## Casp8ap2, CASP8-associated protein 2 in Mus musculus

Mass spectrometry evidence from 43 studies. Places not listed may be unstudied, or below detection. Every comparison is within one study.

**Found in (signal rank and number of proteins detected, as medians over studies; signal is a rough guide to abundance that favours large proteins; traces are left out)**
- lymph node T cells	#2300 of 7000 (1 study)
- thymus	#3200 of 7900 (2 studies, 2700 to 3600)
- heart left ventricle	#2000 of 2900 (1 study)
- B cells	#3200 of 7500 (1 study)
- spinal cord stem cell cultures	#3600 of 7700 (1 study)
- Th2 cells	#3700 of 7200 (2 studies, 3000 to 4300)
- testis	#3200 of 5200 (1 study)
- embryonic stem cells	#3800 of 7000 (4 studies, 3600 to 4600)
- Th17 cells	#3700 of 6000 (1 study)
- CD8+ T cells	#4200 of 7700 (3 studies, 3300 to 4500)
- embryonic fibroblasts	#4400 of 7700 (1 study)
- E0771 cells	#4000 of 6000 (1 study)
- spermatocytes	#4400 of 7000 (1 study)
- blood progenitor cells	#4800 of 8300 (1 study)
- T cells	#4400 of 6800 (2 studies, 3700 to 5100)
- lung	#5400 of 9700 (1 study)
- CD4+ T cells	#4700 of 7100 (1 study)
- B16-F10 cells	#4800 of 7400 (1 study)

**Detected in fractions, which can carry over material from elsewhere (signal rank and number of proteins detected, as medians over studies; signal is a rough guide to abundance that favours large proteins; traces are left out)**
- embryonic stem cells, chromatin	#2100 of 7900 (1 study)

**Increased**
- primary B cells from mouse lymph nodes; activated vs naive: 4× (n=3)
- CD19+ B cells sorted from lymph nodes of adult C57BL/6 mice; LPS and IL-4 (24 h) vs naive: 3× (n=3)
- activated OT-1 CD8 T cells expanded in culture from mouse lymph nodes, fixed and sorted by cell cycle phase; late G1 (high phospho-Rb) vs G0/early G1 (low phospho-Rb): 1.6× (n=3)
- CD8+ T cells from wild-type mice; CD3/CD28 stimulation for 48 h vs not stimulated, Foxk1 knockout: 3.4× (n=4)
- hearts of mice; AAV wild-type Rbm20 vs PBS, in wild-type mice: 1.4× (n=4)
- hearts of mice; Rbm20-R636Q homozygous (DCM) vs wild type, both given PBS: 1.4× (n=4)
- sorted male germ cells from mouse testis; early diplotene vs late pachytene spermatocytes: 1.9× (n=3)

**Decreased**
- splenic follicular B cells from mice, sorted and activated in culture with anti-IgM and IL-4 for 24 h; Myc knockout vs control: quantified only in Control (n=3)
- membrane fraction of bone marrow cells from INR leukemic mice co-cultured with bone marrow endothelial cells; Compound 27 Elovl1 inhibitor (7 days) vs vehicle: quantified only in 7 d vehicle (n=3)
- EpCAM+ colonic epithelial cells sorted from distal colon of C57BL/6 mice; C. rodentium-attached vs non-attached cells, wild-type infection at 6 dpi: 1.6× (n=3)
- sorted male germ cells from mouse testis; round spermatids vs late diplotene spermatocytes: 1.7× (n=3)

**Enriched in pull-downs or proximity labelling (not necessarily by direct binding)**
- streptavidin pull-downs of nuclear lysates from mouse embryonic stem cells expressing BASU-tagged constructs; TAF3 reader-BASU pull-down vs nuclear BASU alone: 5.1× (n=4)

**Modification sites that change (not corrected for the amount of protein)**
- S1360 phosphorylation (UID87408): Xrcc5 (Ku80) knockout mouse IB10 embryonic stem cells; 1 Gy X-rays vs unirradiated, 0.5 h after irradiation, in Xrcc5 (Ku80) knockout cells: 4.3× lower (n=4)
- S1363 phosphorylation (Q9WUF3): ULK1/ULK2 double knockout mouse embryonic fibroblasts; HBSS starvation (1 h) vs fed DMEM, in ULK1-re-expressing cells: 2.2× higher (n=5)
- S1363 phosphorylation (UID87409): Xrcc5 (Ku80) knockout mouse IB10 embryonic stem cells; 1 Gy X-rays vs unirradiated, 0.5 h after irradiation, in Xrcc5 (Ku80) knockout cells: 3.5× lower (n=4)
- S1516 phosphorylation (Q9WUF3): mouse Ba/F3 pro-B cells expressing JAK2; EPO vs untreated, wild-type JAK2: 2.1× lower (n=4)
- S1516 phosphorylation (Q9WUF3): mouse Ba/F3 pro-B cells expressing JAK2; ruxolitinib and EPO vs EPO alone, wild-type JAK2: 2.5× higher (n=4)
- S1516 phosphorylation (Q9WUF3): ULK1/ULK2 double knockout mouse embryonic fibroblasts; HBSS starvation (1 h) vs fed DMEM, in ULK1-re-expressing cells: 2.1× higher (n=5)
- S1516 phosphorylation (UID16692): mouse IB10 embryonic stem cells; 0.1 Gy X-rays vs unirradiated, 0.5 h after irradiation: 2× higher (n=6)
- S1516 phosphorylation (UID16692): Xrcc5 (Ku80) knockout mouse IB10 embryonic stem cells; 1 Gy X-rays vs unirradiated, 0.5 h after irradiation, in Xrcc5 (Ku80) knockout cells: 3.9× lower (n=4)
- S1532 phosphorylation (Q9WUF3): ULK1/ULK2 double knockout mouse embryonic fibroblasts; HBSS starvation (1 h) vs fed DMEM, in ULK1-re-expressing cells: 1.8× lower (n=5)
- S1876 phosphorylation (Q9WUF3): ULK1/ULK2 double knockout mouse embryonic fibroblasts; HBSS starvation (1 h) vs fed DMEM, in ULK1-re-expressing cells: 1.7× lower (n=5)
- S1876 phosphorylation (Q9WUF3): Erk1-knockout, Erk2-null mouse embryonic stem cells expressing analogue-sensitive Erk2 Q103A and inducible cRAF-ErT2; 4OHT induction of cRAF-ErT2 (2 h) vs non-induced, both with DMSO: 1.7× higher (n=3)
- S1889 phosphorylation (Q9WUF3): mouse embryonic stem cells grown in SILAC medium; etoposide (0.5 µM, 4 h) vs untreated: 2.2× lower (n=2)
- S485 phosphorylation (Q9WUF3): mouse Ba/F3 cells expressing FLT3-ITD with the insertion in the juxtamembrane domain; quizartinib (24 h) vs untreated: 1.7× lower (n=4)
- S485 phosphorylation (Q9WUF3): mouse embryonic stem cells (E14TG2a) differentiated towards epiblast-like cells; 72 h of epiblast-like cell induction vs untreated: 3× higher (n=4)
- S560 phosphorylation (Q9WUF3): mouse Ba/F3 pro-B cells expressing JAK2 V617F; Ybx1 shRNA knockdown vs non-targeting shRNA: 1.5× lower (n=4)
- S560 phosphorylation (Q9WUF3): mouse NIH3T3 cell clones stably expressing human Erk1; day 3 vs day 1 after plating, wild-type Erk1: 2.9× lower (n=3)
- S560 phosphorylation (Q9WUF3): mouse NIH3T3 cell clones stably expressing human Erk1; day 3 vs day 1 after plating, Erk1 R84H: 2× lower (n=3)
- S560 phosphorylation (Q9WUF3): mouse NMuMG mammary epithelial cells stably expressing the indicated construct; Fgfr2 lacking exon 18 overexpression vs GFP: 1.6× lower (n=4)
- S951 phosphorylation (Q9WUF3): mouse NMuMG mammary epithelial cells stably expressing the indicated construct; full-length Fgfr2 overexpression vs GFP: 1.5× lower (n=4)
- S951 phosphorylation (Q9WUF3): mouse NMuMG mammary epithelial cells stably expressing the indicated construct; Fgfr2 lacking exon 18 overexpression vs GFP: quantified only in GFP control (n=4)
- T1528 phosphorylation (Q9WUF3): ULK1/ULK2 double knockout mouse embryonic fibroblasts; HBSS starvation (1 h) vs fed DMEM, in ULK1-re-expressing cells: 3.1× higher (n=5)
- T1528 phosphorylation (Q9WUF3): mouse embryonic stem cells (E14TG2a) differentiated towards epiblast-like cells; 72 h of epiblast-like cell induction vs untreated: quantified only in 72 h (n=4)